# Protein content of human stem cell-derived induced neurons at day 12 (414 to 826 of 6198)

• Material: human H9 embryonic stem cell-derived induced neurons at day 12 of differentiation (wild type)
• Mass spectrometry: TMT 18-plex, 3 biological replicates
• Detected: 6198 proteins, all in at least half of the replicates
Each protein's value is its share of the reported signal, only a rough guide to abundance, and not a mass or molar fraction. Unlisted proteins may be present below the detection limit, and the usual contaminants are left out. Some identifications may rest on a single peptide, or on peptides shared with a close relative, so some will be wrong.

| Gene name | Description | Abundance (%) |
| --- | --- | --- |
| MVP | Major vault protein | 0.049 |
| PAK2 | Serine/threonine-protein kinase PAK 2 | 0.049 |
| RBM26 | RNA-binding protein 26 | 0.049 |
| LSM4 | U6 snRNA-associated Sm-like protein LSm4 | 0.049 |
| COTL1 | Coactosin-like protein | 0.049 |
| SMARCA4 | SWI/SNF-related matrix-associated actin-dependent regulator of chromatin subfamily A member 4 | 0.049 |
| ASMTL | Probable bifunctional dTTP/UTP pyrophosphatase/methyltransferase protein | 0.049 |
| TRIM28 | Transcription intermediary factor 1-beta | 0.049 |
| PHB2 | Prohibitin-2 | 0.049 |
| EIF3F | Eukaryotic translation initiation factor 3 subunit F | 0.048 |
| WDR43 | WD repeat-containing protein 43 | 0.048 |
| NUP155 | Nuclear pore complex protein Nup155 | 0.048 |
| TARS1 | Threonine--tRNA ligase 1, cytoplasmic | 0.048 |
| MCM6 | DNA replication licensing factor MCM6 | 0.048 |
| YWHAG | 14-3-3 protein gamma | 0.048 |
| WDR33 | pre-mRNA 3' end processing protein WDR33 | 0.048 |
| NAV1 | Neuron navigator 1 | 0.048 |
| SRSF10 | Serine/arginine-rich splicing factor 10 | 0.048 |
| ZFR | Zinc finger RNA-binding protein | 0.048 |
| CCT5 | T-complex protein 1 subunit epsilon | 0.048 |
| CBX5 | Chromobox protein homolog 5 | 0.047 |
| PSMC3 | 26S proteasome regulatory subunit 6A | 0.047 |
| DNAJA1 | DnaJ homolog subfamily A member 1 | 0.047 |
| ACACA | Acetyl-CoA carboxylase 1 | 0.047 |
| AHDC1 | Transcription factor Gibbin | 0.047 |
| TEX10 | Testis-expressed protein 10 | 0.047 |
| GDI1 | Rab GDP dissociation inhibitor alpha | 0.047 |
| OSBPL8 | Oxysterol-binding protein-related protein 8 | 0.046 |
| FKBP4 | Peptidyl-prolyl cis-trans isomerase FKBP4 | 0.046 |
| BPNT2 | Golgi-resident adenosine 3',5'-bisphosphate 3'-phosphatase | 0.046 |
| RCOR2 | REST corepressor 2 | 0.046 |
| HOMER3 | Homer protein homolog 3 | 0.046 |
| CUL4B | Cullin-4B | 0.046 |
| KIF1B | Kinesin-like protein KIF1B | 0.046 |
| IARS2 | Isoleucine--tRNA ligase, mitochondrial | 0.046 |
| UBE3A | Ubiquitin-protein ligase E3A | 0.046 |
| SRSF5 | Serine/arginine-rich splicing factor 5 | 0.046 |
| MYO6 | Unconventional myosin-VI | 0.046 |
| ATP5F1B | ATP synthase F(1) complex subunit beta, mitochondrial | 0.046 |
| CCT3 | T-complex protein 1 subunit gamma | 0.046 |
| HSPA9 | Stress-70 protein, mitochondrial | 0.046 |
| STX1B | Syntaxin-1B | 0.046 |
| PEA15 | Astrocytic phosphoprotein PEA-15 | 0.046 |
| ACADVL | Very long-chain specific acyl-CoA dehydrogenase, mitochondrial | 0.046 |
| MRPS5 | Small ribosomal subunit protein uS5m | 0.046 |
| SSR4 | Translocon-associated protein subunit delta | 0.046 |
| YWHAB | 14-3-3 protein beta/alpha | 0.046 |
| PSMA5 | Proteasome subunit alpha type-5 | 0.045 |
| HUWE1 | E3 ubiquitin-protein ligase HUWE1 | 0.045 |
| CAP2 | Adenylyl cyclase-associated protein 2 | 0.045 |
| YARS1 | Tyrosine--tRNA ligase, cytoplasmic | 0.045 |
| ROCK2 | Rho-associated protein kinase 2 | 0.045 |
| ACIN1 | Apoptotic chromatin condensation inducer in the nucleus | 0.045 |
| PARP1 | Poly [ADP-ribose] polymerase 1 | 0.045 |
| ATP6V1H | V-type proton ATPase subunit H | 0.045 |
| FXR2 | RNA-binding protein FXR2 | 0.045 |
| HNRNPA2B1 | Heterogeneous nuclear ribonucleoproteins A2/B1 | 0.045 |
| GAA | Lysosomal alpha-glucosidase | 0.044 |
| AFG3L2 | Mitochondrial inner membrane m-AAA protease component AFG3L2 | 0.044 |
| HARS1 | Histidine--tRNA ligase, cytoplasmic | 0.044 |
| DOCK7 | Dedicator of cytokinesis protein 7 | 0.044 |
| SEPTIN9 | Septin-9 | 0.044 |
| RPN1 | Dolichyl-diphosphooligosaccharide--protein glycosyltransferase subunit 1 | 0.044 |
| GART | Trifunctional purine biosynthetic protein adenosine-3 | 0.044 |
| MYO5A | Unconventional myosin-Va | 0.044 |
| SGPL1 | Sphingosine-1-phosphate lyase 1 | 0.044 |
| HDGF | Hepatoma-derived growth factor | 0.044 |
| CCDC50 | Coiled-coil domain-containing protein 50 | 0.044 |
| DHX9 | ATP-dependent RNA helicase A | 0.044 |
| MRPS9 | Small ribosomal subunit protein uS9m | 0.044 |
| ENO1 | Alpha-enolase | 0.044 |
| MACROH2A2 | Core histone macro-H2A.2 | 0.044 |
| SMC3 | Structural maintenance of chromosomes protein 3 | 0.044 |
| PPP1R17 | Protein phosphatase 1 regulatory subunit 17 | 0.044 |
| ATP6V1A | V-type proton ATPase catalytic subunit A | 0.044 |
| XRCC5 | X-ray repair cross-complementing protein 5 | 0.043 |
| CALR | Calreticulin | 0.043 |
| SCAF4 | SR-related and CTD-associated factor 4 | 0.043 |
| GTF3C4 | General transcription factor 3C polypeptide 4 | 0.043 |
| MTHFD1 | C-1-tetrahydrofolate synthase, cytoplasmic | 0.043 |
| SNRPB | Small nuclear ribonucleoprotein-associated proteins B and B' | 0.043 |
| CEP170 | Centrosomal protein of 170 kDa | 0.043 |
| OXCT1 | Succinyl-CoA:3-ketoacid coenzyme A transferase 1, mitochondrial | 0.043 |
| PHC2 | Polyhomeotic-like protein 2 | 0.043 |
| RAB8A | Ras-related protein Rab-8A | 0.043 |
| AK2 | Adenylate kinase 2, mitochondrial | 0.042 |
| CRACD | Capping protein-inhibiting regulator of actin dynamics | 0.042 |
| NSDHL | Sterol-4-alpha-carboxylate 3-dehydrogenase, decarboxylating | 0.042 |
| AHSA1 | Activator of 90 kDa heat shock protein ATPase homolog 1 | 0.042 |
| TRA2B | Transformer-2 protein homolog beta | 0.042 |
| PBRM1 | Protein polybromo-1 | 0.042 |
| TOP2B | DNA topoisomerase 2-beta | 0.042 |
| SEPTIN3 | Neuronal-specific septin-3 | 0.042 |
| SUGT1 | Protein SGT1 homolog | 0.042 |
| DDX19B | ATP-dependent RNA helicase DDX19B | 0.042 |
| PTPN1 | Tyrosine-protein phosphatase non-receptor type 1 | 0.042 |
| EDIL3 | EGF-like repeat and discoidin I-like domain-containing protein 3 | 0.042 |
| CADPS | Calcium-dependent secretion activator 1 | 0.042 |
| TUBB2A | Tubulin beta-2A chain | 0.042 |
| ELMOD2 | ELMO domain-containing protein 2 | 0.042 |
| RDH11 | Retinol dehydrogenase 11 | 0.042 |
| SYNE2 | Nesprin-2 | 0.042 |
| AP3B1 | AP-3 complex subunit beta-1 | 0.042 |
| DPP3 | Dipeptidyl peptidase 3 | 0.041 |
| UBR4 | E3 ubiquitin-protein ligase UBR4 | 0.041 |
| CHMP4B | Charged multivesicular body protein 4b | 0.041 |
| CLPX | ATP-dependent clpX-like chaperone, mitochondrial | 0.041 |
| NPEPPS | Puromycin-sensitive aminopeptidase | 0.041 |
| VTA1 | Vacuolar protein sorting-associated protein VTA1 homolog | 0.041 |
| PPM1G | Protein phosphatase 1G | 0.041 |
| SON | Protein SON | 0.041 |
| SNW1 | SNW domain-containing protein 1 | 0.041 |
| SYNCRIP | Heterogeneous nuclear ribonucleoprotein Q | 0.041 |
| PPIL3 | Peptidyl-prolyl cis-trans isomerase-like 3 | 0.04 |
| BAIAP2 | BAR/IMD domain-containing adapter protein 2 | 0.04 |
| SLC25A24 | Mitochondrial adenyl nucleotide antiporter SLC25A24 | 0.04 |
| FNBP1L | Formin-binding protein 1-like | 0.04 |
| SF3B1 | Splicing factor 3B subunit 1 | 0.04 |
| RAI14 | Ankycorbin | 0.04 |
| PCNP | PEST proteolytic signal-containing nuclear protein | 0.04 |
| CYP51A1 | Lanosterol 14-alpha demethylase | 0.04 |
| SLK | STE20-like serine/threonine-protein kinase | 0.04 |
| MCM2 | DNA replication licensing factor MCM2 | 0.04 |
| GLRX3 | Glutaredoxin-3 | 0.04 |
| EEF1B2 | Elongation factor 1-beta | 0.04 |
| PSMA7 | Proteasome subunit alpha type-7 | 0.04 |
| DNAJA3 | DnaJ homolog subfamily A member 3, mitochondrial | 0.04 |
| HSD17B4 | Peroxisomal multifunctional enzyme type 2 | 0.04 |
| UBA2 | SUMO-activating enzyme subunit 2 | 0.04 |
| CCT2 | T-complex protein 1 subunit beta | 0.04 |
| BLMH | Bleomycin hydrolase | 0.04 |
| APEX1 | DNA repair nuclease/redox regulator APEX1 | 0.04 |
| KIF5A | Kinesin heavy chain isoform 5A | 0.04 |
| RPRD1B | Regulation of nuclear pre-mRNA domain-containing protein 1B | 0.04 |
| PRKACB | cAMP-dependent protein kinase catalytic subunit beta | 0.04 |
| EEA1 | Early endosome antigen 1 | 0.04 |
| PRPF40A | Pre-mRNA-processing factor 40 homolog A | 0.039 |
| DDX21 | Nucleolar RNA helicase 2 | 0.039 |
| FUS | RNA-binding protein FUS | 0.039 |
| RPLP0 | Large ribosomal subunit protein uL10 | 0.039 |
| CADM3 | Cell adhesion molecule 3 | 0.039 |
| PRP4K | Serine/threonine-protein kinase PRP4 homolog | 0.039 |
| CDV3 | Protein CDV3 homolog | 0.039 |
| ZNF638 | Zinc finger protein 638 | 0.039 |
| CSDE1 | Cold shock domain-containing protein E1 | 0.039 |
| SERBP1 | SERPINE1 mRNA-binding protein 1 | 0.039 |
| YBX3 | Y-box-binding protein 3 | 0.039 |
| PAICS | Bifunctional phosphoribosylaminoimidazole carboxylase/phosphoribosylaminoimidazole succinocarboxamide synthetase | 0.039 |
| PDPK1 | 3-phosphoinositide-dependent protein kinase 1 | 0.039 |
| TOP1 | DNA topoisomerase 1 | 0.039 |
| ARCN1 | Coatomer subunit delta | 0.039 |
| GLYR1 | Cytokine-like nuclear factor N-PAC | 0.039 |
| RAD50 | DNA repair protein RAD50 | 0.039 |
| PCK2 | Phosphoenolpyruvate carboxykinase [GTP], mitochondrial | 0.039 |
| ANP32A | Acidic leucine-rich nuclear phosphoprotein 32 family member A | 0.039 |
| PTP4A1 | Protein tyrosine phosphatase type IVA 1 | 0.039 |
| DYNC1LI2 | Cytoplasmic dynein 1 light intermediate chain 2 | 0.039 |
| FDFT1 | Squalene synthase | 0.039 |
| CBX3 | Chromobox protein homolog 3 | 0.039 |
| SND1 | Staphylococcal nuclease domain-containing protein 1 | 0.039 |
| AKR1A1 | Aldo-keto reductase family 1 member A1 | 0.038 |
| RPL15 | Large ribosomal subunit protein eL15 | 0.038 |
| GTF2I | General transcription factor II-I | 0.038 |
| EIF3J | Eukaryotic translation initiation factor 3 subunit J | 0.038 |
| AFAP1 | Actin filament-associated protein 1 | 0.038 |
| CCDC6 | Coiled-coil domain-containing protein 6 | 0.038 |
| FMNL2 | Formin-like protein 2 | 0.038 |
| USP14 | Ubiquitin carboxyl-terminal hydrolase 14 | 0.038 |
| OGA | Protein O-GlcNAcase | 0.038 |
| ABCF1 | ATP-binding cassette sub-family F member 1 | 0.038 |
| CARHSP1 | Calcium-regulated heat-stable protein 1 | 0.038 |
| VPS13C | Intermembrane lipid transfer protein VPS13C | 0.038 |
| RBBP4 | Histone-binding protein RBBP4 | 0.038 |
| SRP14 | Signal recognition particle 14 kDa protein | 0.038 |
| BZW1 | eIF5-mimic protein 2 | 0.038 |
| CACNA2D1 | Voltage-dependent calcium channel subunit alpha-2/delta-1 | 0.038 |
| HSD17B12 | Very-long-chain 3-oxoacyl-CoA reductase | 0.038 |
| HSPH1 | Heat shock protein 105 kDa | 0.038 |
| DKC1 | H/ACA ribonucleoprotein complex subunit DKC1 | 0.038 |
| RPL7 | Large ribosomal subunit protein uL30 | 0.038 |
| PPFIA1 | Liprin-alpha-1 | 0.037 |
| U2AF2 | Splicing factor U2AF 65 kDa subunit | 0.037 |
| RBM12 | RNA-binding protein 12 | 0.037 |
| ANXA5 | Annexin A5 | 0.037 |
| SMC4 | Structural maintenance of chromosomes protein 4 | 0.037 |
| RAB1A | Ras-related protein Rab-1A | 0.037 |
| TRAPPC8 | Trafficking protein particle complex subunit 8 | 0.037 |
| GNAI2 | Guanine nucleotide-binding protein G(i) subunit alpha-2 | 0.037 |
| RTRAF | RNA transcription, translation and transport factor protein | 0.037 |
| EIF3M | Eukaryotic translation initiation factor 3 subunit M | 0.037 |
| NIPSNAP2 | Protein NipSnap homolog 2 | 0.037 |
| HSPA4 | Heat shock 70 kDa protein 4 | 0.037 |
| ALDH7A1 | Alpha-aminoadipic semialdehyde dehydrogenase | 0.037 |
| TRIM33 | E3 ubiquitin-protein ligase TRIM33 | 0.037 |
| PGAM1 | Phosphoglycerate mutase 1 | 0.037 |
| PI4KA | Phosphatidylinositol 4-kinase alpha | 0.037 |
| AKR1B1 | Aldo-keto reductase family 1 member B1 | 0.036 |
| PRPF31 | U4/U6 small nuclear ribonucleoprotein Prp31 | 0.036 |
| NCS1 | Neuronal calcium sensor 1 | 0.036 |
| ARID1A | AT-rich interactive domain-containing protein 1A | 0.036 |
| SMARCD1 | SWI/SNF-related matrix-associated actin-dependent regulator of chromatin subfamily D member 1 | 0.036 |
| NCOR2 | Nuclear receptor corepressor 2 | 0.036 |
| CCAR2 | Cell cycle and apoptosis regulator protein 2 | 0.036 |
| TUBB6 | Tubulin beta-6 chain | 0.036 |
| PRPF6 | Pre-mRNA-processing factor 6 | 0.036 |
| NT5DC2 | 5'-nucleotidase domain-containing protein 2 | 0.036 |
| LARP1 | La-related protein 1 | 0.036 |
| DLD | Dihydrolipoyl dehydrogenase, mitochondrial | 0.036 |
| DDX17 | Probable ATP-dependent RNA helicase DDX17 | 0.036 |
| PCBP2 | Poly(rC)-binding protein 2 | 0.036 |
| RPL23 | Large ribosomal subunit protein uL14 | 0.036 |
| DEK | Protein DEK | 0.036 |
| ACO2 | Aconitate hydratase, mitochondrial | 0.036 |
| NNT | NAD(P) transhydrogenase, mitochondrial | 0.036 |
| SCRIB | Protein scribble homolog | 0.036 |
| HINT2 | Adenosine 5'-monophosphoramidase HINT2 | 0.036 |
| EIF5 | Eukaryotic translation initiation factor 5 | 0.036 |
| CTBP1 | C-terminal-binding protein 1 | 0.036 |
| PTK2 | Focal adhesion kinase 1 | 0.036 |
| DCTN2 | Dynactin subunit 2 | 0.036 |
| GOLGB1 | Golgin subfamily B member 1 | 0.036 |
| AP3D1 | AP-3 complex subunit delta-1 | 0.036 |
| DLGAP4 | Disks large-associated protein 4 | 0.036 |
| LAMTOR3 | Ragulator complex protein LAMTOR3 | 0.035 |
| PRKDC | DNA-dependent protein kinase catalytic subunit | 0.035 |
| ALG5 | Dolichyl-phosphate beta-glucosyltransferase | 0.035 |
| PEX5 | Peroxisomal targeting signal 1 receptor | 0.035 |
| MACROH2A1 | Core histone macro-H2A.1 | 0.035 |
| HSPA1A | HSP71_HUMAN Heat shock 70 kDa protein 1A/1B | 0.035 |
| LRRC47 | Leucine-rich repeat-containing protein 47 | 0.035 |
| FADS2 | Acyl-CoA 6-desaturase | 0.035 |
| SUPT16H | FACT complex subunit SPT16 | 0.035 |
| SMCHD1 | Structural maintenance of chromosomes flexible hinge domain-containing protein 1 | 0.035 |
| WDR1 | WD repeat-containing protein 1 | 0.035 |
| UQCRC1 | Cytochrome b-c1 complex subunit 1, mitochondrial | 0.035 |
| RPL27A | Large ribosomal subunit protein uL15 | 0.035 |
| CYB5R1 | NADH-cytochrome b5 reductase 1 | 0.035 |
| PREP | Prolyl endopeptidase | 0.035 |
| EPS15L1 | Epidermal growth factor receptor substrate 15-like 1 | 0.035 |
| ADNP | Activity-dependent neuroprotector homeobox protein | 0.035 |
| YKT6 | Synaptobrevin homolog YKT6 | 0.035 |
| HNRNPH2 | Heterogeneous nuclear ribonucleoprotein H2 | 0.035 |
| EPB41 | Protein 4.1 | 0.035 |
| L1CAM | Neural cell adhesion molecule L1 | 0.035 |
| VAT1 | Synaptic vesicle membrane protein VAT-1 homolog | 0.035 |
| ARVCF | Splicing regulator ARVCF | 0.035 |
| NFASC | Neurofascin | 0.035 |
| LUC7L2 | Putative RNA-binding protein Luc7-like 2 | 0.035 |
| RBM10 | RNA-binding protein 10 | 0.035 |
| CHID1 | Chitinase domain-containing protein 1 | 0.035 |
| SELENBP1 | Methanethiol oxidase | 0.035 |
| NLN | Neurolysin, mitochondrial | 0.035 |
| ERP29 | Endoplasmic reticulum resident protein 29 | 0.035 |
| TMOD2 | Tropomodulin-2 | 0.035 |
| DIP2B | Disco-interacting protein 2 homolog B | 0.035 |
| STAM | Signal transducing adapter molecule 1 | 0.035 |
| RANGAP1 | Ran GTPase-activating protein 1 | 0.035 |
| FKBP8 | Peptidyl-prolyl cis-trans isomerase FKBP8 | 0.035 |
| LMAN1 | Protein ERGIC-53 | 0.035 |
| RARS1 | Arginine--tRNA ligase, cytoplasmic | 0.035 |
| AQR | RNA helicase aquarius | 0.035 |
| SAFB | Scaffold attachment factor B1 | 0.034 |
| CKS2 | Cyclin-dependent kinases regulatory subunit 2 | 0.034 |
| HMGN5 | High mobility group nucleosome-binding domain-containing protein 5 | 0.034 |
| ETFB | Electron transfer flavoprotein subunit beta | 0.034 |
| PRCP | Lysosomal Pro-X carboxypeptidase | 0.034 |
| PPP6C | Serine/threonine-protein phosphatase 6 catalytic subunit | 0.034 |
| SRRT | Serrate RNA effector molecule homolog | 0.034 |
| SSRP1 | FACT complex subunit SSRP1 | 0.034 |
| EPB41L5 | Band 4.1-like protein 5 | 0.034 |
| PFKM | ATP-dependent 6-phosphofructokinase, muscle type | 0.034 |
| ZNF532 | Zinc finger protein 532 | 0.034 |
| ITSN1 | Intersectin-1 | 0.034 |
| CYRIB | CYFIP-related Rac1 interactor B | 0.034 |
| PLAA | Phospholipase A-2-activating protein | 0.034 |
| RBM12B | RNA-binding protein 12B | 0.034 |
| PAK1 | Serine/threonine-protein kinase PAK 1 | 0.034 |
| CTNND1 | Catenin delta-1 | 0.034 |
| FTO | Alpha-ketoglutarate-dependent dioxygenase FTO | 0.034 |
| HCFC1 | Host cell factor 1 | 0.034 |
| EPB41L2 | Band 4.1-like protein 2 | 0.034 |
| ACSF2 | Medium-chain acyl-CoA ligase ACSF2, mitochondrial | 0.034 |
| PRDX6 | Peroxiredoxin-6 | 0.033 |
| AFDN | Afadin | 0.033 |
| CHCHD3 | MICOS complex subunit MIC19 | 0.033 |
| PFDN6 | Prefoldin subunit 6 | 0.033 |
| CETN2 | Centrin-2 | 0.033 |
| MTPN | Myotrophin | 0.033 |
| MSH6 | DNA mismatch repair protein Msh6 | 0.033 |
| GPCPD1 | Glycerophosphocholine phosphodiesterase GPCPD1 | 0.033 |
| AP1M1 | AP-1 complex subunit mu-1 | 0.033 |
| EIF5A | Eukaryotic translation initiation factor 5A-1 | 0.033 |
| STRN4 | Striatin-4 | 0.033 |
| RUVBL2 | RuvB-like 2 | 0.033 |
| KDM3B | Lysine-specific demethylase 3B | 0.033 |
| RPL4 | Large ribosomal subunit protein uL4 | 0.033 |
| SNAP91 | Clathrin coat assembly protein AP180 | 0.033 |
| MRPL39 | Large ribosomal subunit protein mL39 | 0.033 |
| UBA6 | Ubiquitin-like modifier-activating enzyme 6 | 0.033 |
| BROX | BRO1 domain-containing protein BROX | 0.033 |
| RBM4 | RNA-binding protein 4 | 0.033 |
| MRPL44 | Large ribosomal subunit protein mL44 | 0.033 |
| LMNB1 | Lamin-B1 | 0.033 |
| DARS1 | Aspartate--tRNA ligase, cytoplasmic | 0.033 |
| ATIC | Bifunctional purine biosynthesis protein ATIC | 0.033 |
| PSMD9 | 26S proteasome non-ATPase regulatory subunit 9 | 0.033 |
| IPO7 | Importin-7 | 0.033 |
| VAT1L | Synaptic vesicle membrane protein VAT-1 homolog-like | 0.032 |
| H2AX | Histone H2AX | 0.032 |
| NUDT21 | Cleavage and polyadenylation specificity factor subunit 5 | 0.032 |
| PFDN1 | Prefoldin subunit 1 | 0.032 |
| ARHGAP35 | Rho GTPase-activating protein 35 | 0.032 |
| SRP54 | Signal recognition particle subunit SRP54 | 0.032 |
| CUL2 | Cullin-2 | 0.032 |
| HNRNPLL | Heterogeneous nuclear ribonucleoprotein L-like | 0.032 |
| P4HA1 | Prolyl 4-hydroxylase subunit alpha-1 | 0.032 |
| UCHL5 | Ubiquitin carboxyl-terminal hydrolase isozyme L5 | 0.032 |
| SACS | Sacsin | 0.032 |
| CDC5L | Cell division cycle 5-like protein | 0.032 |
| RPS2 | Small ribosomal subunit protein uS5 | 0.032 |
| MTREX | Exosome RNA helicase MTR4 | 0.032 |
| APEH | Acylamino-acid-releasing enzyme | 0.032 |
| UQCRFS1 | Cytochrome b-c1 complex subunit Rieske, mitochondrial | 0.032 |
| FLNA | Filamin-A | 0.032 |
| API5 | Apoptosis inhibitor 5 | 0.032 |
| PCNA | Proliferating cell nuclear antigen | 0.032 |
| AASDHPPT | L-aminoadipate-semialdehyde dehydrogenase-phosphopantetheinyl transferase | 0.032 |
| AKAP13 | A-kinase anchor protein 13 | 0.032 |
| HINT1 | Adenosine 5'-monophosphoramidase HINT1 | 0.032 |
| USP39 | Ubiquitin carboxyl-terminal hydrolase 39 | 0.032 |
| NDUFS1 | NADH-ubiquinone oxidoreductase 75 kDa subunit, mitochondrial | 0.032 |
| HK2 | Hexokinase-2 | 0.032 |
| SYMPK | Symplekin | 0.032 |
| SMARCC1 | SWI/SNF complex subunit SMARCC1 | 0.032 |
| SAFB2 | Scaffold attachment factor B2 | 0.032 |
| XPO1 | Exportin-1 | 0.032 |
| MSH2 | DNA mismatch repair protein Msh2 | 0.032 |
| TRIO | Triple functional domain protein | 0.031 |
| STK24 | Serine/threonine-protein kinase 24 | 0.031 |
| MARCKSL1 | MARCKS-related protein | 0.031 |
| MPRIP | Myosin phosphatase Rho-interacting protein | 0.031 |
| PDHB | Pyruvate dehydrogenase E1 component subunit beta, mitochondrial | 0.031 |
| FAT3 | Protocadherin Fat 3 | 0.031 |
| HAGH | Hydroxyacylglutathione hydrolase, mitochondrial | 0.031 |
| SAMM50 | Sorting and assembly machinery component 50 homolog | 0.031 |
| OXSR1 | Serine/threonine-protein kinase OSR1 | 0.031 |
| VPS4B | Vacuolar protein sorting-associated protein 4B | 0.031 |
| ACSL4 | Long-chain-fatty-acid--CoA ligase 4 | 0.031 |
| DYRK1A | Dual specificity tyrosine-phosphorylation-regulated kinase 1A | 0.031 |
| EIF3B | Eukaryotic translation initiation factor 3 subunit B | 0.031 |
| LIG3 | DNA ligase 3 | 0.031 |
| SCP2 | Sterol carrier protein 2 | 0.031 |
| EEF1A1 | Elongation factor 1-alpha 1 | 0.031 |
| TLE1 | Transducin-like enhancer protein 1 | 0.031 |
| TUFM | Elongation factor Tu, mitochondrial | 0.031 |
| CARS1 | Cysteine--tRNA ligase, cytoplasmic | 0.031 |
| DYNC1LI1 | Cytoplasmic dynein 1 light intermediate chain 1 | 0.031 |
| ERC1 | ELKS/Rab6-interacting/CAST family member 1 | 0.031 |
| HNRNPH3 | Heterogeneous nuclear ribonucleoprotein H3 | 0.031 |
| GSTO1 | Glutathione S-transferase omega-1 | 0.031 |
| MPP2 | MAGUK p55 subfamily member 2 | 0.031 |
| PPP1R12A | Protein phosphatase 1 regulatory subunit 12A | 0.031 |
| GMPS | GMP synthase [glutamine-hydrolyzing] | 0.031 |
| PPP1R18 | Phostensin | 0.031 |
| MAP3K7 | Mitogen-activated protein kinase kinase kinase 7 | 0.031 |
| AIP | AH receptor-interacting protein | 0.031 |
| PLBD2 | Putative phospholipase B-like 2 | 0.031 |
| QARS1 | Glutamine--tRNA ligase | 0.03 |
| MIF | Macrophage migration inhibitory factor | 0.03 |
| ZMPSTE24 | CAAX prenyl protease 1 homolog | 0.03 |
| PSMA1 | Proteasome subunit alpha type-1 | 0.03 |
| NACA | Nascent polypeptide-associated complex subunit alpha | 0.03 |
| AHCY | Adenosylhomocysteinase | 0.03 |
| SEC63 | Translocation protein SEC63 homolog | 0.03 |
| SH3GLB1 | Endophilin-B1 | 0.03 |
| PSMD3 | 26S proteasome non-ATPase regulatory subunit 3 | 0.03 |
| CLIP1 | CAP-Gly domain-containing linker protein 1 | 0.03 |
| AASS | Alpha-aminoadipic semialdehyde synthase, mitochondrial | 0.03 |
| DDX3X | ATP-dependent RNA helicase DDX3X | 0.03 |
| FERMT2 | Fermitin family homolog 2 | 0.03 |
| WDR82 | WD repeat-containing protein 82 | 0.03 |
| CNTNAP2 | Contactin-associated protein-like 2 | 0.03 |
| GAK | Cyclin-G-associated kinase | 0.03 |
| TCERG1 | Transcription elongation regulator 1 | 0.03 |
| LETM1 | Mitochondrial proton/calcium exchanger protein | 0.03 |
| HACD3 | Very-long-chain (3R)-3-hydroxyacyl-CoA dehydratase 3 | 0.03 |
| PPP2R1A | Serine/threonine-protein phosphatase 2A 65 kDa regulatory subunit A alpha isoform | 0.03 |
| CAPZB | F-actin-capping protein subunit beta | 0.03 |
| PRRC2B | Protein PRRC2B | 0.03 |
| RPL23A | Large ribosomal subunit protein uL23 | 0.03 |
| ARID2 | AT-rich interactive domain-containing protein 2 | 0.03 |
| DDX46 | Probable ATP-dependent RNA helicase DDX46 | 0.03 |
| CUL3 | Cullin-3 | 0.03 |
| ACYP1 | Acylphosphatase-1 | 0.03 |
| ACOT9 | Acyl-coenzyme A thioesterase 9, mitochondrial | 0.03 |
| VPS28 | Vacuolar protein sorting-associated protein 28 homolog | 0.03 |
| CREBBP | CREB-binding protein | 0.03 |
| DPYSL4 | Dihydropyrimidinase-related protein 4 | 0.03 |
| CLASP2 | CLIP-associating protein 2 | 0.03 |
| BCR | Breakpoint cluster region protein | 0.03 |
| SPECC1L | Cytospin-A | 0.03 |
| RRP1B | Ribosomal RNA processing protein 1 homolog B | 0.03 |
| GRK5 | G protein-coupled receptor kinase 5 | 0.029 |
| COL6A1 | Collagen alpha-1(VI) chain | 0.029 |
| TENM4 | Teneurin-4 | 0.029 |
| MAPT | Microtubule-associated protein tau | 0.029 |
| MTDH | Protein LYRIC | 0.029 |
| DNAJC7 | DnaJ homolog subfamily C member 7 | 0.029 |
| ARPC2 | Actin-related protein 2/3 complex subunit 2 | 0.029 |
| PTBP2 | Polypyrimidine tract-binding protein 2 | 0.029 |
| NF2 | Merlin | 0.029 |
| CAB39 | Calcium-binding protein 39 | 0.029 |
| PSMC6 | 26S proteasome regulatory subunit 10B | 0.029 |